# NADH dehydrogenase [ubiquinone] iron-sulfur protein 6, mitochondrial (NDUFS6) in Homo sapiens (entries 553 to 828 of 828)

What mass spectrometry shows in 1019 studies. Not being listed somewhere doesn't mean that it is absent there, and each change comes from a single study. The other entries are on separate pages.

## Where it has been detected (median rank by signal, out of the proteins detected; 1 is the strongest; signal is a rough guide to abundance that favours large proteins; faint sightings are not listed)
- DAOY cells | #3200 of 5900 (2 studies, 2200 to 4200)
- carotid atherosclerotic plaque | #2800 of 4400 (1 study)
- GSC456 glioblastoma stem cells | #3500 of 7000 (1 study)
- peripheral blood leukemia cells | #3200 of 5600 (2 studies, 3100 to 3200)
- A549-hACE2 cells | #3500 of 6700 (1 study)
- ARPE-19 cells | #3400 of 6600 (2 studies, 3400 to 3500)
- mesangial cells | #3500 of 6800 (1 study)
- Panc 10.05 cells | #3200 of 5500 (1 study)
- stem cell-derived cerebral organoids | #3200 of 5600 (1 study)
- A549-hACE2 cells (Homo sapiens with Severe acute respiratory syndrome coronavirus 2) | #3500 of 6700 (1 study)
- ML-2 cells | #3300 of 5800 (1 study)
- SK-MEL-28 cells | #3600 of 7000 (2 studies, 1600 to 5700)
- HFF-1 cells | #3500 of 6500 (2 studies, 2600 to 4400)
- AGS cells | #3200 of 5300 (3 studies, 2500 to 3500)
- MUTZ-3 cells | #2800 of 4200 (1 study)
- medulloblastoma | #3800 of 7700 (2 studies, 2700 to 5000)
- pluripotent stem cells | #3300 of 5600 (1 study)
- HFFF-TERT fibroblasts (Homo sapiens with Vaccinia virus) | #3700 of 6900 (2 studies, 3400 to 4000)
- umbilical vein endothelial cells | #3300 of 5600 (4 studies, 750 to 4200)
- lentoid bodies | #4100 of 8700 (1 study)
- trophoblast stem cells | #2900 of 4400 (1 study)
- HFFF-TERT fibroblasts | #3700 of 6900 (2 studies, 3200 to 4100)
- THP-1 macrophages (Homo sapiens with Vaccinia virus) | #3800 of 7200 (1 study)
- brain organoids (Homo sapiens with Oropouche virus) | #3300 of 5200 (1 study)
- gingival fibroblasts (Homo sapiens with Human alphaherpesvirus 1) | #3300 of 5200 (1 study)
- bronchoalveolar lavage fluid | #3100 of 4600 (1 study)
- NALM-6 cells | #4200 of 8100 (1 study)
- fibroblasts (Homo sapiens with Murine respirovirus) | #4000 of 7300 (1 study)
- dermal lymphatic endothelial cells | #3200 of 4600 (1 study)
- foreskin fibroblasts | #3400 of 5100 (2 studies, 2000 to 4700)
- SCaBER cells | #3500 of 5400 (1 study)
- LNCaP AI cells | #4000 of 6700 (1 study)
- SNU-423 cells | #4000 of 6600 (1 study)
- trophectoderm-like cells | #4600 of 8600 (1 study)
- MelJuSo cells | #4000 of 6700 (1 study)
- TIG-3 cells | #4000 of 6700 (1 study)
- colorectal adenoma | #4000 of 6300 (2 studies, 3300 to 4600)
- tumor | #4000 of 6200 (1 study)
- A375R cells | #3800 of 5600 (1 study)
- Ewing sarcoma xenograft tumors (Homo sapiens with Mus musculus) | #3800 of 5600 (1 study)
- BT-20 cells | #4700 of 8100 (1 study)
- HaCaT cells (Homo sapiens with Human alphaherpesvirus 1) | #4300 of 6600 (1 study)
- KM12C cells | #4400 of 6800 (1 study)
- iPSC-derived midbrain progenitor cells | #4400 of 6700 (1 study)
- OECM-1 cells | #4400 of 6700 (1 study)
- LM2 cells | #4600 of 7400 (1 study)
- kidney tubular epithelial cells | #5200 of 9200 (1 study)
- IMR-90 cells | #4800 of 7500 (1 study)
- medulloblastoma tumor | #5100 of 8300 (1 study)
- urothelial cells (Homo sapiens with BK polyomavirus) | #4900 of 7500 (1 study)
- 1321N1 cells | #5800 of 11000 (1 study)
- articular chondrocytes | #4800 of 7200 (1 study)
- KM12SM cells | #4600 of 6700 (1 study)
- urothelial cells | #4900 of 7500 (1 study)
- embryoid bodies | #4800 of 7200 (1 study)
- D283 Med cells | #5500 of 9600 (1 study)
- renal proximal tubular epithelial cells | #4900 of 7500 (1 study)
- RC-K8 cells | #5100 of 7800 (1 study)
- NCI-H1568 cells | #5000 of 7200 (1 study)
- HFFF-TERT fibroblasts (Homo sapiens with human cytomegalovirus) | #5100 of 7300 (1 study)
- renal proximal tubular epithelial cells (Homo sapiens with BK polyomavirus) | #5100 of 7500 (1 study)
- iPSC-derived dopaminergic neurons | #6100 of 8800 (1 study)

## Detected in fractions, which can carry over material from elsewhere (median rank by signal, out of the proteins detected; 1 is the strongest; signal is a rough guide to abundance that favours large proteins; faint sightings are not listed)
- hippocampus, RIPA buffer extract | #140 of 4200 (1 study)
- HCT116 cells, mitochondria | #140 of 1900 (2 studies, 110 to 180)
- U2OS cells, mitochondria-enriched membranes | #230 of 3900 (1 study)
- skeletal muscle, mitochondria-enriched fraction | #170 of 1100 (1 study)
- K562 cells, mitochondria | #310 of 3100 (1 study)
- HEK293 cells, mitochondria | #330 of 3400 (5 studies, 270 to 1000)
- MDA-MB-231 cells, membranes | #410 of 4300 (1 study)
- retina, RIPA buffer extract | #440 of 4600 (1 study)
- kidney organoids, extracellular matrix | #420 of 3500 (1 study)
- HEK293T cells, mitochondria | #380 of 2800 (3 studies, 200 to 440)
- neuroblastoma xenograft, plasma membrane | #500 of 4300 (1 study)
- brain, extracellular matrix | #290 of 1200 (1 study)
- K562 cells, mitochondria soluble fraction | #430 of 2200 (1 study)
- fibroblasts, mitochondria-enriched membranes | #520 of 3100 (1 study)
- A549 cells, nucleus | #380 of 1500 (1 study)
- retinal pigment epithelium, mitochondria-enriched fraction | #680 of 4100 (1 study)
- K562 cells, mitochondria insoluble fraction | #570 of 2700 (1 study)
- SH-SY5Y cells, cell surface | #540 of 2300 (1 study)
- NCI-H358 tumoroids, extracellular matrix extract | #580 of 2500 (1 study)
- MCF7 cells, membrane and organelle fraction | #490 of 1800 (1 study)
- HEK293 cells, nucleoplasm | #710 of 3400 (1 study)
- angular gyrus, sarkosyl-insoluble fraction | #1100 of 7500 (1 study)
- kidney organoids, cellular fraction | #790 of 4100 (1 study)
- fibroblasts, mitochondria | #620 of 2300 (1 study)
- HEK293F cells, microsomes | #770 of 3500 (1 study)
- NLF cells, plasma membrane | #850 of 4300 (1 study)
- induced pluripotent stem cells, mitochondria-enriched membranes | #750 of 3300 (1 study)
- umbilical vein endothelial cells, mitochondria | #710 of 2900 (1 study)
- SK-N-AS cells, plasma membrane | #980 of 4400 (1 study)
- HEK293 cells, polysome fractions 9-10 | #810 of 2900 (1 study)
- Kelly cells, plasma membrane | #920 of 3400 (1 study)
- IMR-5 cells, plasma membrane | #1100 of 4500 (1 study)
- spinal cord, synaptoneurosomes | #1200 of 5500 (1 study)
- U2OS cells, mitochondrial membranes | #970 of 3600 (1 study)
- SK-N-BE(2)-C cells, plasma membrane | #1200 of 4900 (1 study)
- engineered vascular tissue, ECM-enriched extract (guanidine) | #1600 of 7800 (1 study)
- hippocampus, lysis buffer extract | #1200 of 4300 (1 study)
- retina, lysis buffer extract | #1200 of 4400 (1 study)
- cerebral cortex, synaptoneurosomes | #1300 of 5400 (1 study)
- NBL-S cells, plasma membrane | #1400 of 4800 (1 study)
- HEK293F cells, nucleus | #1500 of 5100 (1 study)
- engineered vascular tissue, soluble extract | #2100 of 8100 (1 study)

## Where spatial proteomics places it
- mitochondrion | U2OS cells, NCI-H1568 cells, NCI-H1975 cells, NCI-H2009 cells, Flp-In 293 cells, MRC-5 cells, fibroblasts, HFFF2 cells, liver, HEK293 cells, SGBS adipocytes, THP-1 cells, iNeurons, A549 cells

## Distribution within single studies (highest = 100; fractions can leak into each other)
- Kupffer cells 100, hepatocytes 49, hepatic stellate cells 8
- OCI-AML3 cells 100, MV4-11 cells 90, MOLM-13 cells 82, SIG-M5 cells 73, down to ML-2 cells 15
- TT cells 100, KYSE-270 cells 81, SU.86.86 cells 57, COR-L24 cells 40
- adipocytes 100, white adipose tissue 68, stromal vascular fraction 29
- HepG2 cells 100, SNU-387 cells 55, HuH-1 cells 53, PLC/PRF/5 cells 52, down to Hep3B cells 30
- K562 cells 100, NCI-H2030 cells 98, MCF7 cells 94, A431 cells 78, down to LPS141 cells 39
- SW1990 cells 100, MIA PaCa-2 cells 57, PANC-1 cells 52, Panc 10.05 cells 52, down to AsPC-1 cells 46
- HepG2 cells 100, SNU-387 cells 54, HuH-1 cells 54, PLC/PRF/5 cells 52, down to Hep3B cells 30
- MCF10A cells 100, BT-549 cells 37, MDA-MB-231 cells 11
- fractions of MDA-MB-231 cells: motile vesicles 100, blebbisomes 78, large extracellular vesicles 50

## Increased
- human 1BR3-hTERT immortalized fibroblasts | 6 Gy irradiation (48 h) vs untreated, in PBRM1 knockout cells | 1.4-fold (n=2)
- human ASC/TERT1 adipose-derived mesenchymal stem cells carrying an empty vector | osteogenic induction for 14 days vs growth medium (day 0), mock control cells | 1.7-fold (n=3)
- primary human brain astrocytes cultured from healthy cortical tissue | SARS-CoV-2 infection vs mock | 1.4-fold (n=3)
- primary human brain astrocytes cultured from healthy cortical tissue | HIV-1 and SARS-CoV-2 co-infection vs mock | 1.4-fold (n=3)
- extracellular vesicles released by primary human brain microvascular endothelial cells grown in culture | 50 µM morphine (24 h) vs untreated | 2.3-fold (n=3)
- 10-week cortical organoids differentiated from human induced pluripotent stem cells vs human induced pluripotent stem cells (UCLiOO017-A-1 line) | cortical organoids (IDMA medium) vs undifferentiated iPSCs | 3.1-fold (n=3)
- 10-week cortical organoids differentiated from human induced pluripotent stem cells vs human induced pluripotent stem cells (UCLiOO017-A-1 line) | cortical organoids (BrainPhys medium) vs undifferentiated iPSCs | 1.6-fold (n=3)
- normal human dermal fibroblasts cultured in vitro | conversion into adipocyte-like cells vs non-converted fibroblasts | 3-fold (n=6)
- human neocortex-derived neuroepithelial stem cell cultures | 30 days of differentiation vs undifferentiated stem cells | 1.6-fold (n=3)
- adipocytes differentiated in culture from stromal vascular fraction cells of human subcutaneous adipose tissue | rosiglitazone vs solvent control | 2.4-fold (n=7)
- human GSC456 glioblastoma stem cells | YRDC knockdown vs control knockdown, both in high threonine medium | 1.5-fold (n=4)
- human HEK293 cells | alternative oxidase expression vs none, in COX4I1/COX4I2 knockout cells | 5.8-fold (n=3, technical repeats)
- human HEK293 cells | alternative oxidase expression vs none, in COX6B1 knockout cells | 4.4-fold (n=3, technical repeats)
- human HEK293 cells | AOX expression in COX6B1 knockout vs COX6B1 knockout | 3-fold (n=3)
- human HFF-1 foreskin fibroblasts | HCMV infection (72 h) vs mock, in wild-type cells | 1.6-fold (n=4)
- human HFF-1 foreskin fibroblasts | HCMV infection (72 h) vs mock, in ZAP knockout cells | 1.5-fold (n=4)
- human Huh7 hepatoma cells | MERS-CoV infection (24 h) vs mock | 1.3-fold (n=3)
- H9 human embryonic stem cells differentiating into induced neurons by NGN2 induction | day 8 vs day 0 of neuronal differentiation | 1.4-fold (n=2)
- H9 human embryonic stem cells differentiating into induced neurons by NGN2 induction | day 10 vs day 0 of neuronal differentiation | 1.6-fold (n=2)
- H9 human embryonic stem cells differentiating into induced neurons by NGN2 induction | day 12 vs day 0 of neuronal differentiation | 1.8-fold (n=2)
- day-12 induced neurons derived from human H9 embryonic stem cells | ATG12 knockout vs wild type | 2.3-fold (n=3)
- human iPSC-derived NGN2-induced glial-free excitatory neurons (igNeurons) differentiated from iPSCs | day 40 neurons vs undifferentiated iPSCs | 2.9-fold (n=3)
- infrarenal abdominal aorta tissue from human adults | aneurysm tissue without thrombus vs control aorta | 1.9-fold (n=5)
- human iPSC-derived cardiomyocytes | day 60 vs day 5 of maturation, wild type | 3.9-fold (n=3)
- human iPSC-derived cardiomyocytes | day 60 vs day 5 of maturation, cTnC D65A mutant | 3.2-fold (n=3)
- human KOLF2.1J iPSCs differentiated into neurons in culture | day 7 of neuronal differentiation vs undifferentiated iPSCs | 2.3-fold (n=5)
- human KOLF2.1J iPSCs differentiated into neurons in culture | day 10 of neuronal differentiation vs undifferentiated iPSCs | 2.6-fold (n=5)
- human KOLF2.1J iPSCs differentiated into neurons in culture | day 14 of neuronal differentiation vs undifferentiated iPSCs | 2.8-fold (n=5)
- human KOLF2.1J iPSCs differentiated into neurons in culture | day 21 of neuronal differentiation vs undifferentiated iPSCs | 2.6-fold (n=5)
- human KOLF2.1J iPSCs differentiated into neurons in culture | day 28 of neuronal differentiation vs undifferentiated iPSCs | 2-fold (n=5)
- human Ff-I01 iPSCs differentiated into hepatocyte-like cells in 2D culture | day 7 of differentiation vs day 0 iPSCs | 1.5-fold (n=3)
- human Ff-I01 iPSCs differentiated into hepatocyte-like cells in 2D culture | day 11 of differentiation vs day 0 iPSCs | 1.4-fold (n=3)
- human Ff-I01 iPSCs differentiated into hepatocyte-like cells in 2D culture | day 13 of differentiation vs day 0 iPSCs | 2-fold (n=3)
- human Ff-I01 iPSCs differentiated into hepatocyte-like cells in 2D culture | day 17 of differentiation vs day 0 iPSCs | 4.1-fold (n=2)
- human Ff-I01 iPSCs differentiated into hepatocyte-like cells in 2D culture | day 21 of differentiation vs day 0 iPSCs | 2.6-fold (n=3)
- human K562 cells with SNORD127 gene inactivated | PMA vs untreated, in SNORD127-inactivated cells | 1.7-fold (n=3)
- human K562 cells with SNORD98 gene inactivated | PMA vs untreated, in SNORD98-inactivated cells | 1.6-fold (n=4)
- human K562 cells with SNORD91A gene inactivated | PMA vs untreated, in SNORD91A-inactivated cells | 1.5-fold (n=4)
- immortalized human KM155C25 skeletal muscle satellite cells | differentiation day 3 (72 h) vs proliferating myoblasts (day -1) | 1.4-fold (n=3)
- immortalized human KM155C25 skeletal muscle satellite cells | differentiation day 4 (96 h) vs proliferating myoblasts (day -1) | 1.5-fold (n=3)
- human LM3 hepatocellular carcinoma cells | MALAT1 knockdown vs negative control | 2.1-fold (n=3)
- human MCF7 breast cancer cells | miR-200c knockout vs wild type, both treated with 5 µM doxorubicin for 6 h | 2.6-fold (n=3)
- human MDA-MB-231 breast cancer cells | palbociclib (7 days) vs DMSO, in serum-containing medium | 1.4-fold (n=2)
- human MDA-MB-231 breast cancer cells | palbociclib (7 days) vs DMSO, serum-free medium for the last 24 h | 1.4-fold (n=3)
- human MDA-MB-231 triple-negative breast cancer cells | radioresistant vs parental (radiosensitive) | 2.1-fold (n=3)
- human MM.1S multiple myeloma cells | E14 (1 µM, 18 h) vs DMSO | 1.5-fold (n=4)
- pancreatic cells differentiated in vitro from human embryonic stem cell line HUES8 | day 59 duct-like organoids vs day 13 pancreatic progenitors | 1.8-fold (n=3)
- human PaTu-8902 pancreatic cancer cells | 500 nM brequinar (7 days) vs DMSO | 1.3-fold (n=3)
- human PaTu-8988T pancreatic cancer cells | 5 uM brequinar (24 h) vs DMSO | 1.6-fold (n=3)
- in vitro differentiated human SGBS adipocytes | rosiglitazone vs DMSO (8 days) | 1.5-fold (n=3)
- in vitro differentiated human SGBS adipocytes | 10 µM TBBPS vs DMSO (8 days) | 2.6-fold (n=4)
- human SH-SY5Y neuroblastoma cells | retinoic acid in 10% FBS for 6 days vs undifferentiated | 1.7-fold (n=3)
- vastus lateralis skeletal muscle of adult women | long-term endurance training vs untrained, in women | 1.4-fold (n=8)
- human SK-N-BE2 neuroblastoma cells | VZV infection (22 h) vs uninfected | 1.8-fold (n=4)
- human SW620 colorectal adenocarcinoma cells vs human SW480 colorectal adenocarcinoma cells | SW620 vs SW480 cells | 1.5-fold (n=3)
- intact dorsal forebrain-enriched telencephalic organoids grown from human H9 embryonic stem cells | day 60 vs day 40 | 1.3-fold (n=3)
- human THP-1 cells | Semliki Forest virus infection vs mock | 1.5-fold (n=4)
- PMA-differentiated human THP-1 macrophages | MVA infection (12 h) vs mock-infected (12 h) | 1.3-fold (n=2)
- PMA-differentiated human THP-1 macrophages | MVA infection with cytosine arabinoside (12 h) vs mock-infected (12 h) | 1.3-fold (n=2)
- human TIG-3 diploid fibroblasts | H-RAS G12V transformed vs hTERT/SV40 immortalized | 1.6-fold (n=4)

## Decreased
- human 22Rv1 prostate cancer cells | PeS-9 (4 µM, 48 h) vs DMSO vehicle | 1.7-fold (n=3)
- migrasomes purified from human 786-O renal carcinoma cells | ITM2B knockdown vs control | 1.6-fold (n=3)
- human A375 melanoma cells | riboflavin-deficient vs 1 µM riboflavin medium, 96 h | 2.7-fold (n=5)
- human A375 melanoma cells | riboflavin-deficient vs 1 µM riboflavin medium, 144 h | 5.4-fold (n=5)
- human A549 lung carcinoma cells (lysate) | actinomycin D + nutlin-3a vs untreated | 2.8-fold (n=3)
- human acute myeloid leukaemia cells | TGS1 knockdown vs control shRNA | 1.6-fold (n=3)
- ascending colon biopsies from pediatric patients | Crohn's disease affected area vs control | 3.2-fold (n=32)
- ascending colon biopsies from pediatric patients | ulcerative colitis affected area vs control | 1.9-fold (n=30)
- primary B cells isolated from human peripheral blood and cultured | EBV infection (4 days) vs uninfected | 1.6-fold (n=3)
- primary B cells isolated from human peripheral blood and cultured | EBV infection (7 days) vs uninfected | 1.5-fold (n=3)
- primary B cells isolated from human peripheral blood and cultured | EBV infection (14 days) vs uninfected | 1.4-fold (n=3)
- primary B cells isolated from human peripheral blood and cultured | EBV infection (28 days) vs uninfected | 1.5-fold (n=3)
- human BE(2)-C MYCN-amplified neuroblastoma cells | MitoQ vs untreated | 2.6-fold (n=3)
- human BE(2)-C MYCN-amplified neuroblastoma cells | DPI vs untreated | 1.9-fold (n=3)
- primary human brain microvascular endothelial cells | paraquat (100 µM, 24 h) vs untreated | 2.5-fold (n=3)
- brain organoids derived from human induced pluripotent stem cells | prototypic OROV BeAn infection vs mock | 1.9-fold (n=3)
- brain organoids derived from human induced pluripotent stem cells | novel reassortant OROV infection vs mock | 2-fold (n=3)
- human BT-549 breast cancer cells vs human MCF-10A breast epithelial cells | BT-549 triple-negative breast cancer cells vs non-tumorigenic MCF-10A cells | 2.5-fold (n=9)
- human Calu-3 cells | SARS-CoV-2 infection (24 h) vs mock | 1.3-fold (n=3)
- cultured human cancer cells | IMT1 (48 h) vs untreated | 2.5-fold (n=5)
- cultured human cancer cells | IMT1 (96 h) vs untreated | 3.2-fold (n=5)
- human cerebral organoids derived from stem cells | day 25 vs day 0 of differentiation | 1.6-fold (n=4)
- human cerebral organoids derived from stem cells | day 43 vs day 0 of differentiation | 1.6-fold (n=4)
- human cerebral organoids derived from stem cells | day 70 vs day 0 of differentiation | 1.9-fold (n=4)
- human cerebral organoids derived from stem cells | day 120 vs day 0 of differentiation | 1.9-fold (n=4)
- differentiated epithelial cells of human colon organoids grown in vitro vs stem cells of human colon organoids grown in vitro | differentiated cells vs stem cells | 1.6-fold (n=3)
- colorectal adenocarcinoma tissue of colorectal cancer patients vs colonic mucosa of colorectal cancer patients | colorectal adenocarcinoma vs matched benign colonic mucosa | 1.7-fold (n=15)
- human DLD-1 colorectal cancer cells | WEHI-092 (10 µM, 6 h) vs DMSO | 1.6-fold (n=5)
- human DLD-1 colorectal adenocarcinoma cells | WEHI-092 (6 h) vs DMSO | 1.6-fold (n=5)
- microdissected parenchymal regions of pancreas from pancreatic ductal adenocarcinoma patients | neoplastic parenchyma vs histologically healthy acinar parenchyma | 1.6-fold (n=9)
- human HCT116 colorectal cancer cells | CSC-enriched spheroids in serum-free 3D culture vs adherent parental cells in serum-containing medium | 1.7-fold (n=3)
- left ventricular heart tissue of humans | Barth syndrome vs non-failing donors | 2.8-fold (n=13)
- mitochondria isolated from human HEK293 cells | GTPBP8 knockout vs wild type | 3.4-fold (n=3)
- human HEK293 cells | COX6B1 knockout vs wild type | 4.7-fold (n=3)
- human HEK293 cells | ATP5F1B knockout vs wild type | 5.6-fold (n=3)
- human HEK293 cells | SDHA knockout vs control | 3.5-fold (n=3)
- human HEK cells with inducible His-tagged AFG3L2 | doxycycline-induced AFG3L2 E408Q vs uninduced (DMSO) | 1.9-fold (n=5)
- human HEK293T cells | FOXRED1 knockout vs wild type | 2.3-fold (n=3)
- human HEK293T cells | NDUFA8 knockout vs wild type | 4.2-fold (n=3)
- human HEK293T cells | NDUFAF1 knockout vs wild type | 2.6-fold (n=3)
- human HEK293T cells | NDUFB3 knockout vs wild type | 1.9-fold (n=3); this study has 4 more such comparisons
- human HEK293T cells | MG132 vs DMSO in complete medium | 2.2-fold (n=4)
- human HEK293T cells | MLN4924 vs DMSO in complete medium | 1.6-fold (n=4)
- human HEK293T cells | MG132 vs DMSO in cysteine-free medium | 2.5-fold (n=4)
- human HEK293T cells | MLN4924 vs DMSO in cysteine-free medium | 1.6-fold (n=4)
- hepatic progenitor cells (day 9 of differentiation) derived from human embryonic stem cells | HNF4A SUMO consensus motif mutant (K365R, D367A) vs wild type, at day 9 | quantified only in Day 9 WT (n=4)
- immature hepatocytes (day 16 of differentiation) derived from human embryonic stem cells | HNF4A DNA-binding domain deletion vs wild type, at day 16 | 1.7-fold (n=4)
- 3D spheroids of primary human hepatocytes | serum-free substitute vs fetal bovine serum at seeding, 3 weeks culture | 2.1-fold (n=4)
- human HFE145 gastric epithelial cells | IQGAP1 knockout vs parental | quantified only in HFE145 parental (n=4)
- human HT-1080 fibrosarcoma cells | elesclomol with CuCl2 vs vehicle (DMSO) | 1.5-fold (n=3)
- human induced pluripotent stem cells 201B7 vs human dermal fibroblasts HDF1388 in culture | iPSC 201B7 vs parental dermal fibroblasts | 1.5-fold (n=3)
- laser-microdissected inner epidermis (excluding stratum corneum) of human skin biopsies | lesional psoriasis skin vs healthy control skin | 1.6-fold (n=8)
- adjacent non-tumour kidney tissue from patients with chromophobe renal cell carcinoma | chromophobe renal cell carcinoma tumour vs adjacent healthy kidney tissue | 5.2-fold (n=10)
- kidney organoids differentiated from human induced pluripotent stem cells | day 34 vs day 22 of differentiation | 1.8-fold (n=3)
- liver tissue from patients with hepatocellular carcinoma | hepatocellular carcinoma tumor vs adjacent non-tumor tissue | 3-fold (n=124)
- human MDA-MB-231 triple-negative breast cancer cells | TR-57 (150 nM, 48 h) vs DMSO vehicle | 5.3-fold (n=11)
- human MDA-MB-231 breast cancer cells vs human MCF-10A breast epithelial cells | MDA-MB-231 triple-negative breast cancer cells vs non-tumorigenic MCF-10A cells | 8.7-fold (n=9)
- human high-grade serous ovarian cancer cells | BCL2 inhibitor (72 h) vs DMSO | 2.2-fold (n=3)
- formalin-fixed paraffin-embedded pancreas tissue from people | acinar cell carcinoma vs normal | 1.7-fold (n=9)
- formalin-fixed paraffin-embedded pancreas tissue from people | pancreatoblastoma vs normal | 1.5-fold (n=9)
- formalin-fixed paraffin-embedded pancreas tissue from people | pancreatic ductal adenocarcinoma vs normal | 2.2-fold (n=9)
- human RD embryonal rhabdomyosarcoma cells | STAU1 knockdown vs control | 2.2-fold (n=3)
- human ReNcell neural stem cells differentiated into neurons | day 18 vs day 0 of neuronal induction, 2D culture | 1.7-fold (n=2)
- human ReNcell neural stem cells differentiated into neurons | day 8 vs day 0 of neuronal induction, 3D culture | 1.4-fold (n=2)
- human ReNcell neural stem cells differentiated into neurons | day 18 vs day 0 of neuronal induction, 3D culture | 2.6-fold (n=2)
- human induced pluripotent stem cell-derived retinal pigment epithelium monolayers | 48 h after enzymatic dissociation vs undissociated monolayer | 1.3-fold (n=3)
- human SH-SY5Y neuroblastoma cells | differentiation for 10 days vs undifferentiated, wild type | 2.3-fold (n=3)
- human SKBR3 cells | 10-fold excess cysteine vs complete medium (24 h) | 2.1-fold (n=3)
- full-thickness skin biopsies from leg wounds of healthy older adults | 2 days after wounding vs 1 day after wounding | 1.4-fold (n=14)
- full-thickness skin biopsies from leg wounds of healthy older adults | 7 days after wounding vs 1 day after wounding | 1.4-fold (n=14)
- human U1 promonocytic cells latently infected with HIV-1 | DON vs untreated | 1.3-fold (n=3)
- human U1 promonocytic cells latently infected with HIV-1 | DON plus prostratin vs untreated | 1.4-fold (n=3)
- human U251 glioblastoma cells under continuous temozolomide treatment | temozolomide for 21 days vs untreated | 1.6-fold (n=5)

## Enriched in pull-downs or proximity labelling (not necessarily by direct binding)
- anti-FLAG pull-downs from human HEK293 cells | Flag-OCIAD2 pull-down vs control | 9.7-fold (n=3)
- anti-FLAG pull-downs from human HEK293 cells | FLAG-SFXN4 pull-down vs control pull-down | 2.1-fold (n=3)
- anti-FLAG pull-downs from human HEK293 cells | COX4-FLAG pull-down vs untagged control | 2.6-fold (n=3)
- streptavidin pull-downs of biotin-labelled proteins from human HEK293 cells expressing mitochondrial matrix-targeted APEX2 | MTS-APEX2 labelling pull-down vs negative control | 22-fold (n=3)
- streptavidin pull-downs of biotinylated proteins from human HEK293 DPP9 knockout Flp-In T-REx cells | HA-miniTurboID-DPP9 pull-down vs DPP9 knockout cells without bait | quantified only in mTB-DPP9 bait (n=3)
- anti-FLAG pull-downs from human HEK293T cells | NDUFAB1-FLAG pull-down vs wild-type control pull-down | 4.2-fold (n=3)
- human HEK293T cells expressing EMC3-mScarlet epitope-tag constructs | ER-tag anti-HA IP vs control-tag IP | quantified only in ER IP (n=3)
- anti-His pull-downs from human HEK293T Flp-In T-REx cells after DSP cross-linking and digitonin lysis | AFG3L2-His pull-down vs cells without His-tagged bait | 5.1-fold (n=4)
- anti-His pull-downs from human HEK293T Flp-In T-REx cells after DSP cross-linking and digitonin lysis | AFG3L2 E408Q-His pull-down vs cells without His-tagged bait | 5.2-fold (n=4)
- anti-FLAG pull-downs from human Huh7 cells expressing FLAG-tagged dengue virus envelope protein | E273T envelope pull-down vs control pull-down | 10-fold (n=3)
- GFP-Trap pull-downs from lentivirally transduced human HUVECs | mEGFP-SEC22B pull-down vs mEGFP alone pull-down | 13-fold (n=3)
- anti-TBC1D4 immunoprecipitates from human skeletal muscle | anti-TBC1D4 pull-down (insulin-stimulated) vs control IgG | 2.5-fold (n=4)

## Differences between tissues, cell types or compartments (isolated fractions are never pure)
- Homo sapiens | primary adipocytes vs stromal vascular fraction | 3-fold higher (n=7)
- extracellular vesicles isolated by density gradient from postmortem brain tissue of individuals with Alzheimer's disease | density fraction 7 (mitochondria-enriched EVs) vs fraction 4 (endo-lysosomal-enriched EVs) | 8.4-fold higher (n=8)
- extracellular vesicles isolated by density gradient from postmortem brain tissue of individuals with Alzheimer's disease | density fraction 8 vs fraction 1 | 15-fold higher (n=5)
- Homo sapiens CD4+ T cells | membrane/organelle fraction vs cytosol, resting cells | 5-fold higher (n=3)
- cortical brain tissue of healthy adult humans | isolated cerebral vessels vs bulk cortical tissue | 2.8-fold lower (n=4)
- Homo sapiens | embryonic stem cells vs foreskin fibroblasts | 1.9-fold lower (n=3)
- Homo sapiens HEK293F cells | nuclear fraction vs cytoplasmic fraction | 3.4-fold higher (n=4)
- Homo sapiens | hepatic stellate cells vs hepatocytes | 5.7-fold lower (n=3)
- Homo sapiens | HepG2 cells vs PH5CH hepatocytes | 2.4-fold higher (n=3)
- Homo sapiens | Huh-7 Lunet hepatoma cells vs HEK293 cells | 1.7-fold lower (n=4)
- Homo sapiens | hSYN1::dTomato+ neurons vs SOX2::EGFP+ progenitors at day 40 | 1.4-fold higher (n=3)
- Homo sapiens | hSYN1::dTomato+ neurons vs SOX2::EGFP+ progenitors at day 60 | 1.5-fold higher (n=3)
- Homo sapiens | hSYN1::dTomato+ neurons vs SOX2::EGFP+ progenitors at day 90 | 1.4-fold higher (n=3)
- Homo sapiens | type 2 vs type 1 fibres, before training | 1.8-fold lower (n=4)
- Homo sapiens | whole adipose tissue vs stromal vascular fraction | 2.1-fold higher (n=7)
- laser-microdissected formalin-fixed post-mortem human brain tissue | white matter vs cortex in control brain | 2.3-fold lower (n=3)